Protein content of young mouse sciatic nerve (rows 1–374 of 4497)

Sciatic nerves were taken from young mice and their whole-tissue proteome was measured by label-free data-independent acquisition mass spectrometry. The peripheral nerve combines axons of motor and sensory neurons, the myelinating and non-myelinating Schwann cells that wrap them, and connective-tissue sheaths (endoneurium, perineurium, epineurium) with their blood vessels. The samples come from a study of how protein acetylation and abundance in the nerve change with aging.

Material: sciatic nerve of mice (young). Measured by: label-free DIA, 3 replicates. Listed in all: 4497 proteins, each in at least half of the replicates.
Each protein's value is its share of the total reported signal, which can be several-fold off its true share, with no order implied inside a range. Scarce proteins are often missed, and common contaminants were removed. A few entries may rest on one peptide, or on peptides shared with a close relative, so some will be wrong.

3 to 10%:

| symbol | name |
| --- | --- |
| Alb | Albumin |

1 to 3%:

| symbol | description |
| --- | --- |
| Acta2 | Actin, aortic smooth muscle |
| H2bc7/H2bc3/H2bc12/… | Histone H2B type 1-F/J/L |
| Mpz | Myelin protein P0 |
| Nefl | Neurofilament light polypeptide |
| Nefm | Neurofilament medium polypeptide |
| Prx | Periaxin |
| Tuba1b | Tubulin alpha-1B chain |
| Tubb4b | Tubulin beta-4B chain |
| Vim | Vimentin |

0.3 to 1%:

| gene | protein |
| --- | --- |
| Actb | Actin, cytoplasmic 1 |
| Aldoa | Fructose-bisphosphate aldolase A |
| Atp5f1b | ATP synthase F(1) complex catalytic subunit beta, mitochondrial |
| Calm1/Calm2/Calm3 | Calmodulin-1 |
| Cd9 | CD9 antigen |
| Cfl1 | Cofilin-1 |
| Ckb | Creatine kinase B-type |
| Cnp | 2',3'-cyclic-nucleotide 3'-phosphodiesterase |
| Col1a1 | Collagen alpha-1(I) chain |
| Col1a2 | Collagen alpha-2(I) chain |
| Dcn | Decorin |
| Dpysl2 | Dihydropyrimidinase-related protein 2 |
| Eef1a1 | Elongation factor 1-alpha 1 |
| Gapdh | Glyceraldehyde-3-phosphate dehydrogenase |
| H2ac20/Hist2h2aa1/H2aj | Histone H2A type 2-C |
| H3-5/H3c1/H3c2/… | Histone H3.3C |
| H4c1 | Histone H4 |
| Hba | Hemoglobin subunit alpha |
| Hbb-b1 | Hemoglobin subunit beta-1 |
| Hspa8 | Heat shock cognate 71 kDa protein |
| Lum | Lumican |
| Mbp | Myelin basic protein |
| Nefh | Neurofilament heavy polypeptide |
| Nid1 | Nidogen-1 |
| Ogn | Mimecan |
| Pkm | Pyruvate kinase PKM |
| Pmp2 | Myelin P2 protein |
| Ppia | Peptidyl-prolyl cis-trans isomerase A |
| Prph | Peripherin |
| Rps27a | Ubiquitin-ribosomal protein eS31 fusion protein |
| Serpina1b | Alpha-1-antitrypsin 1-2 |
| Tf | Serotransferrin |
| Tubb2a | Tubulin beta-2A chain |
| Uchl1 | Ubiquitin carboxyl-terminal hydrolase isozyme L1 |
| Ywhag | 14-3-3 protein gamma |

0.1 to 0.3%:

| gene | description |
| --- | --- |
| Akr1b1 | Aldo-keto reductase family 1 member B1 |
| Anxa2 | Annexin A2 |
| Anxa5 | Annexin A5 |
| Apoa1 | Apolipoprotein A-I |
| Arhgdia | Rho GDP-dissociation inhibitor 1 |
| Atp1a1 | Sodium/potassium-transporting ATPase subunit alpha-1 |
| Atp1a2 | Sodium/potassium-transporting ATPase subunit alpha-2 |
| Atp1b1 | Sodium/potassium-transporting ATPase subunit beta-1 |
| Atp5f1a | ATP synthase F(1) complex subunit alpha, mitochondrial |
| Ca3 | Carbonic anhydrase 3 |
| Cadm4 | Cell adhesion molecule 4 |
| Calr | Calreticulin |
| Cavin1 | Caveolae-associated protein 1 |
| Ckm | Creatine kinase M-type |
| Col15a1 | Collagen alpha-1(XV) chain |
| Col5a2 | Collagen alpha-2(V) chain |
| Crmp1 | Dihydropyrimidinase-related protein 1 |
| Cryab | Alpha-crystallin B chain |
| Dbi | Acyl-CoA-binding protein |
| Ddah1 | N(G),N(G)-dimethylarginine dimethylaminohydrolase 1 |
| Ddah2 | Putative hydrolase DDAH2 |
| Dpysl3 | Dihydropyrimidinase-related protein 3 |
| Eno1 | Alpha-enolase |
| Epb41l2 | Band 4.1-like protein 2 |
| Fau | Ubiquitin-like FUBI-ribosomal protein eS30 fusion protein |
| Fbn1 | Fibrillin-1 |
| Fkbp1a | Peptidyl-prolyl cis-trans isomerase FKBP1A |
| Gmfb | Glia maturation factor beta |
| Gnb2 | Guanine nucleotide-binding protein G(I)/G(S)/G(T) subunit beta-2 |
| Gsn | Gelsolin |
| Hnrnpa3 | Heterogeneous nuclear ribonucleoprotein A3 |
| Hpx | Hemopexin |
| Hsp90ab1 | Heat shock protein HSP 90-beta |
| Hspa12a | Heat shock 70 kDa protein 12A |
| Hspb1 | Heat shock protein beta-1 |
| Hspg2 | Basement membrane-specific heparan sulfate proteoglycan core protein |
| Lama2 | Laminin subunit alpha-2 |
| Lamb1 | Laminin subunit beta-1 |
| Lamc1 | Laminin subunit gamma-1 |
| Ldhb | L-lactate dehydrogenase B chain |
| Lgals1 | Galectin-1 |
| Lmna | Prelamin-A/C |
| Mag | Myelin-associated glycoprotein |
| Map4 | Microtubule-associated protein 4 |
| Mdh1 | Malate dehydrogenase, cytoplasmic |
| Mdh2 | Malate dehydrogenase, mitochondrial |
| Ndrg1 | Protein NDRG1 |
| Nid2 | Nidogen-2 |
| Nme2 | Nucleoside diphosphate kinase B |
| Pdha1 | Pyruvate dehydrogenase E1 component subunit alpha, somatic form, mitochondrial |
| Pebp1 | Phosphatidylethanolamine-binding protein 1 |
| Pgk1 | Phosphoglycerate kinase 1 |
| Plec | Plectin |
| Plp1 | Myelin proteolipid protein |
| Prdx1 | Peroxiredoxin-1 |
| Prdx2 | Peroxiredoxin-2 |
| Prdx5 | Peroxiredoxin-5, mitochondrial |
| Prelp | Prolargin |
| S100a10 | Protein S100-A10 |
| S100a6 | Protein S100-A6 |
| Sbspon | Somatomedin-B and thrombospondin type-1 domain-containing protein |
| Serpina1c | Alpha-1-antitrypsin 1-3 |
| Serpina1e | Alpha-1-antitrypsin 1-5 |
| Serpina3k | Serine protease inhibitor A3K |
| Serpina3m | Serine protease inhibitor A3M |
| Sncg | Gamma-synuclein |
| Sod1 | Superoxide dismutase [Cu-Zn] |
| Sptan1 | Spectrin alpha chain, non-erythrocytic 1 |
| Stmn1 | Stathmin |
| Tagln2 | Transgelin-2 |
| Tgfbi | Transforming growth factor-beta-induced protein ig-h3 |
| Tkt | Transketolase |
| Tpi1 | Triosephosphate isomerase |
| Tpm1 | Tropomyosin alpha-1 chain |
| Tppp3 | Tubulin polymerization-promoting protein family member 3 |
| Ttr | Transthyretin |
| Tuba4a | Tubulin alpha-4A chain |
| Tubb2b | Tubulin beta-2B chain |
| Tubb5 | Tubulin beta-5 chain |
| Tubb6 | Tubulin beta-6 chain |
| Txn | Thioredoxin |
| Vat1l | Synaptic vesicle membrane protein VAT-1 homolog-like |
| Vcp | Transitional endoplasmic reticulum ATPase |
| Ywhae | 14-3-3 protein epsilon |
| Ywhaz | 14-3-3 protein zeta/delta |

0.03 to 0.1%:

| symbol | description |
| --- | --- |
| Acadl | Long-chain specific acyl-CoA dehydrogenase, mitochondrial |
| Acadm | Medium-chain specific acyl-CoA dehydrogenase, mitochondrial |
| Acat2 | Acetyl-CoA acetyltransferase, cytosolic |
| Acly | ATP-citrate synthase |
| Aco2 | Aconitate hydratase, mitochondrial |
| Acot7 | Cytosolic acyl coenzyme A thioester hydrolase |
| Acp1 | Low molecular weight phosphotyrosine protein phosphatase |
| Ahcy | Adenosylhomocysteinase |
| Ahsg | Alpha-2-HS-glycoprotein |
| Ak1 | Adenylate kinase isoenzyme 1 |
| Ak3 | GTP:AMP phosphotransferase AK3, mitochondrial |
| Akap12 | A-kinase anchor protein 12 |
| Akr1a1 | Aldo-keto reductase family 1 member A1 |
| Aldh2 | Aldehyde dehydrogenase, mitochondrial |
| Anxa6 | Annexin A6 |
| Apoa4 | Apolipoprotein A-IV |
| Apod | Apolipoprotein D |
| Arf3/Arf1 | ADP-ribosylation factor 3 |
| Arhgap22 | Rho GTPase-activating protein 22 |
| Arpc4 | Actin-related protein 2/3 complex subunit 4 |
| Aspn | Asporin |
| Atp5f1c | ATP synthase F(1) complex subunit gamma, mitochondrial |
| Atp5f1d | ATP synthase F(1) complex subunit delta, mitochondrial |
| Atp5me | ATP synthase F(0) complex subunit e, mitochondrial |
| Atp5mf | ATP synthase F(0) complex subunit f, mitochondrial |
| Atp5pd | ATP synthase peripheral stalk subunit d, mitochondrial |
| Atp5pf | ATP synthase peripheral stalk subunit F6, mitochondrial |
| Atp5po | ATP synthase peripheral stalk subunit OSCP, mitochondrial |
| Atp6ap1 | V-type proton ATPase subunit S1 |
| Atp6v1a | V-type proton ATPase catalytic subunit A |
| Atp6v1b2 | V-type proton ATPase subunit B, brain isoform |
| Bcas1 | Breast carcinoma-amplified sequence 1 homolog |
| Bgn | Biglycan |
| Cadm3 | Cell adhesion molecule 3 |
| Calca | Calcitonin gene-related peptide 1 |
| Calu | Calumenin |
| Cap1 | Adenylyl cyclase-associated protein 1 |
| Capg | Macrophage-capping protein |
| Capns1 | Calpain small subunit 1 |
| Cav1 | Caveolin-1 |
| Cavin2 | Caveolae-associated protein 2 |
| Cavin3 | Caveolae-associated protein 3 |
| Cct3 | T-complex protein 1 subunit gamma |
| Cd81 | CD81 antigen |
| Cdc42 | Cell division control protein 42 homolog |
| Ces1c | Carboxylesterase 1C |
| Cfl2 | Cofilin-2 |
| Cltc | Clathrin heavy chain 1 |
| Cmpk1 | UMP-CMP kinase |
| Cndp2 | Cytosolic non-specific dipeptidase |
| Cnn3 | Calponin-3 |
| Cntf | Ciliary neurotrophic factor |
| Col4a2 | Collagen alpha-2(IV) chain |
| Col6a1 | Collagen alpha-1(VI) chain |
| Col6a2 | Collagen alpha-2(VI) chain |
| Cox4i1 | Cytochrome c oxidase subunit 4 isoform 1, mitochondrial |
| Cox5a | Cytochrome c oxidase subunit 5A, mitochondrial |
| Cox5b | Cytochrome c oxidase subunit 5B, mitochondrial |
| Cox6b1 | Cytochrome c oxidase subunit 6B1 |
| Cpne6 | Copine-6 |
| Crip1 | Cysteine-rich protein 1 |
| Csrp1 | Cysteine and glycine-rich protein 1 |
| Ctsb | Cathepsin B |
| Cyb5r3 | NADH-cytochrome b5 reductase 3 |
| Cycs | Cytochrome c, somatic |
| Dag1 | Dystroglycan 1 |
| Ddt | D-dopachrome decarboxylase |
| Ddx3x | ATP-dependent RNA helicase DDX3X |
| Dld | Dihydrolipoyl dehydrogenase, mitochondrial |
| Dlst | Dihydrolipoyllysine-residue succinyltransferase component of 2-oxoglutarate dehydrogenase complex, mitochondrial |
| Dnm2 | Dynamin-2 |
| Dpt | Dermatopontin |
| Drp2 | Dystrophin-related protein 2 |
| Dstn | Destrin |
| Dynlrb1 | Dynein light chain roadblock-type 1 |
| Eef1d | Elongation factor 1-delta |
| Eef1g | Elongation factor 1-gamma |
| Eef2 | Elongation factor 2 |
| Ehd2 | EH domain-containing protein 2 |
| Eno2 | Gamma-enolase |
| Eno3 | Beta-enolase |
| Epb41l3 | Band 4.1-like protein 3 |
| Epdr1 | Mammalian ependymin-related protein 1 |
| Etfb | Electron transfer flavoprotein subunit beta |
| Fabp4 | Fatty acid-binding protein, adipocyte |
| Fabp5 | Fatty acid-binding protein 5 |
| Fbln5 | Fibulin-5 |
| Fbxo2 | F-box only protein 2 |
| Fga | Fibrinogen alpha chain |
| Fgb | Fibrinogen beta chain |
| Fgf1 | Fibroblast growth factor 1 |
| Flna | Filamin-A |
| Flnb | Filamin-B |
| Fmod | Fibromodulin |
| Fn1 | Fibronectin |
| Fscn1 | Fascin |
| Fxyd7 | FXYD domain-containing ion transport regulator 7 |
| Gc | Vitamin D-binding protein |
| Gdi1 | Rab GDP dissociation inhibitor alpha |
| Gdi2 | Rab GDP dissociation inhibitor beta |
| Glo1 | Lactoylglutathione lyase |
| Glod4 | Glyoxalase domain-containing protein 4 |
| Glud1 | Glutamate dehydrogenase 1, mitochondrial |
| Gnai2 | Guanine nucleotide-binding protein G(i) subunit alpha-2 |
| Gnb1 | Guanine nucleotide-binding protein G(I)/G(S)/G(T) subunit beta-1 |
| Gng2 | Guanine nucleotide-binding protein G(I)/G(S)/G(O) subunit gamma-2 |
| Got1 | Aspartate aminotransferase, cytoplasmic |
| Got2 | Aspartate aminotransferase, mitochondrial |
| Gpd1 | Glycerol-3-phosphate dehydrogenase [NAD(+)], cytoplasmic |
| Gstm7 | Glutathione S-transferase Mu 7 |
| Gstp1 | Glutathione S-transferase P 1 |
| H1-3 | Histone H1.3 |
| H1-4 | Histone H1.4 |
| H2az1/H2az2 | Histone H2A.Z |
| Hadhb | Trifunctional enzyme subunit beta, mitochondrial |
| Hint1 | Adenosine 5'-monophosphoramidase HINT1 |
| Hnrnpa1 | Heterogeneous nuclear ribonucleoprotein A1 |
| Hnrnpa2b1 | Heterogeneous nuclear ribonucleoproteins A2/B1 |
| Hnrnpk | Heterogeneous nuclear ribonucleoprotein K |
| Hnrnpl | Heterogeneous nuclear ribonucleoprotein L |
| Hsp90aa1 | Heat shock protein HSP 90-alpha |
| Hsp90b1 | Endoplasmin |
| Hspa5 | Endoplasmic reticulum chaperone BiP |
| Hspa9 | Stress-70 protein, mitochondrial |
| Hspb8 | Heat shock protein beta-8 |
| Hspd1 | 60 kDa heat shock protein, mitochondrial |
| Hspe1 | 10 kDa heat shock protein, mitochondrial |
| Idh1 | Isocitrate dehydrogenase [NADP] cytoplasmic |
| Idh3a | Isocitrate dehydrogenase [NAD] subunit alpha, mitochondrial |
| Itga6 | Integrin alpha-6 |
| Itgb4 | Integrin beta-4 |
| Kng1 | Kininogen-1 |
| Lama4 | Laminin subunit alpha-4 |
| Lamb2 | Laminin subunit beta-2 |
| Lasp1 | LIM and SH3 domain protein 1 |
| Ldha | L-lactate dehydrogenase A chain |
| Limch1 | LIM and calponin homology domains-containing protein 1 |
| Lin7c | Protein lin-7 homolog C |
| Lmnb1 | Lamin-B1 |
| Lrp1 | Prolow-density lipoprotein receptor-related protein 1 |
| Lxn | Latexin |
| Map1b | Microtubule-associated protein 1B |
| Map1lc3b | Microtubule-associated protein 1 light chain 3 beta |
| Map6 | Microtubule-associated protein 6 |
| Mapk3 | Mitogen-activated protein kinase 3 |
| Mapre3 | Microtubule-associated protein RP/EB family member 3 |
| Mapt | Microtubule-associated protein tau |
| Marcks | Myristoylated alanine-rich C-kinase substrate |
| Mfap5 | Microfibrillar-associated protein 5 |
| Mif | Macrophage migration inhibitory factor |
| Msn | Moesin |
| Mtpn | Myotrophin |
| Mug1 | Murinoglobulin-1 |
| Mup18/Mup6/Mup11 | Major urinary protein 18 |
| Myl12b | Myosin regulatory light chain 12B |
| Myl6 | Myosin light polypeptide 6 |
| Myl6b | Myosin light chain 6B |
| Myl9 | Myosin regulatory light polypeptide 9 |
| Myo18a | Unconventional myosin-XVIIIa |
| Nes | Nestin |
| Nme1 | Nucleoside diphosphate kinase A |
| Nono | Non-POU domain-containing octamer-binding protein |
| Nsf | Vesicle-fusing ATPase |
| Nudt3 | Diphosphoinositol polyphosphate phosphohydrolase 1 |
| P4hb | Protein disulfide-isomerase |
| Pabpc1 | Polyadenylate-binding protein 1 |
| Pals2 | Protein PALS2 |
| Park7 | Parkinson disease protein 7 homolog |
| Pdhb | Pyruvate dehydrogenase E1 component subunit beta, mitochondrial |
| Pdia3 | Protein disulfide-isomerase A3 |
| Pea15 | Astrocytic phosphoprotein PEA-15 |
| Pfn1 | Profilin-1 |
| Pfn2 | Profilin-2 |
| Pgam1 | Phosphoglycerate mutase 1 |
| Phgdh | D-3-phosphoglycerate dehydrogenase |
| Plin3 | Perilipin-3 |
| Ppib | Peptidyl-prolyl cis-trans isomerase B |
| Ppp3ca | Protein phosphatase 3 catalytic subunit alpha |
| Prdm16 | Histone-lysine N-methyltransferase PRDM16 |
| Prdx6 | Peroxiredoxin-6 |
| Psap | Prosaposin |
| Ptges3 | Prostaglandin E synthase 3 |
| Pvalb | Parvalbumin alpha |
| Pygb | Glycogen phosphorylase, brain form |
| Qdpr | Dihydropteridine reductase |
| Rab5c | Ras-related protein Rab-5C |
| Rac1 | Ras-related C3 botulinum toxin substrate 1 |
| Ran | GTP-binding nuclear protein Ran |
| Rap1a | Ras-related protein Rap-1A |
| Rdx | Radixin |
| Rexo2 | Oligoribonuclease, mitochondrial |
| Rhoc | Rho-related GTP-binding protein RhoC |
| Rplp2 | Large ribosomal subunit protein P2 |
| Rpsa | Small ribosomal subunit protein uS2 |
| Rsu1 | Ras suppressor protein 1 |
| Rtn4 | Reticulon-4 |
| Rufy3 | Protein RUFY3 |
| S100a4 | Protein S100-A4 |
| Scp2 | Sterol carrier protein 2 |
| Scrn1 | Secernin-1 |
| Septin11 | Septin-11 |
| Septin2 | Septin-2 |
| Septin7 | Septin-7 |
| Septin9 | Septin-9 |
| Serpina1d | Alpha-1-antitrypsin 1-4 |
| Serpinb1a | Leukocyte elastase inhibitor A |
| Serpinb6 | Serpin B6 |
| Serpinc1 | Antithrombin-III |
| Serpinh1 | Serpin H1 |
| Sh3bgrl3 | SH3 domain-binding glutamic acid-rich-like protein 3 |
| Skp1 | S-phase kinase-associated protein 1 |
| Slc25a3 | Solute carrier family 25 member 3 |
| Slc25a4 | ADP/ATP translocase 1 |
| Slc25a5 | ADP/ATP translocase 2 |
| Slco3a1 | Solute carrier organic anion transporter family member 3A1 |
| Sptbn1 | Spectrin beta chain, non-erythrocytic 1 |
| Sri | Sorcin |
| St13 | Hsc70-interacting protein |
| Stip1 | Stress-induced-phosphoprotein 1 |
| Sumo2/Sumo3 | Small ubiquitin-related modifier 2 |
| Susd2 | Sushi domain-containing protein 2 |
| Tagln | Transgelin |
| Tagln3 | Transgelin-3 |
| Tax1bp3 | Tax1-binding protein 3 |
| Tdrd1 | Tudor domain-containing protein 1 |
| Thy1 | Thy-1 membrane glycoprotein |
| Tmsb10 | Thymosin beta-10 |
| Tnrc18 | Trinucleotide repeat-containing gene 18 protein |
| Tpm3 | Tropomyosin alpha-3 chain |
| Tpm4 | Tropomyosin alpha-4 chain |
| Tubb3 | Tubulin beta-3 chain |
| Uba1 | Ubiquitin-like modifier-activating enzyme 1 |
| Ube2n | Ubiquitin-conjugating enzyme E2 N |
| Ube2v1 | Ubiquitin-conjugating enzyme E2 variant 1 |
| Uqcrc1 | Cytochrome b-c1 complex subunit 1, mitochondrial |
| Usp5 | Ubiquitin carboxyl-terminal hydrolase 5 |
| Vat1 | Synaptic vesicle membrane protein VAT-1 homolog |
| Vdac1 | Non-selective voltage-gated ion channel VDAC1 |
| Vdac2 | Non-selective voltage-gated ion channel VDAC2 |
| Vwa1 | von Willebrand factor A domain-containing protein 1 |
| Wdr1 | WD repeat-containing protein 1 |
| Ywhab | 14-3-3 protein beta/alpha |
| Ywhah | 14-3-3 protein eta |
| Ywhaq | 14-3-3 protein theta |

Myelin proteins are prominent, including myelin protein P0, periaxin, myelin P2 protein and myelin basic protein made by Schwann cells, alongside the axonal neurofilament triplet and peripherin. Collagen I, decorin, lumican, mimecan and nidogen-1 reflect the connective-tissue sheaths, and smooth muscle actin likely comes from vessel walls. Albumin, serotransferrin, alpha-1-antitrypsin and hemoglobin show that blood and interstitial fluid in the tissue contribute substantially to the most abundant proteins.